Mus musculus Cenpm Centromere protein M [Q9CQA0]

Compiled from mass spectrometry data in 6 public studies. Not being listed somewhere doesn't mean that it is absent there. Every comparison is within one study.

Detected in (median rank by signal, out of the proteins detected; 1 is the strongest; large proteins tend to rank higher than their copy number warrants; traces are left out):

thymus | #5600 of 8000 (1 study)

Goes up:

B cells purified from lymph nodes of adult C57BL/6 mice; anti-IgM + anti-CD40 (40 h) vs naive: quantified only in IgM + CD40 (n=3)
FACS-sorted blood progenitor cells from mice; GATA-2 -77 enhancer mutant vs wild type: 2.1-fold (n=3)
primary CD4+ T cells from mice transduced with an empty vector; CD3/CD28 activation for 48 h vs non-stimulated, empty vector: 1.8-fold (n=4)
mouse embryonic stem cells (E14TG2a) differentiated towards epiblast-like cells; 24 h of epiblast-like cell induction vs untreated: 2-fold (n=4)
oocytes isolated from mouse ovaries; postnatal day 10 vs day 5: 2.9-fold (n=6)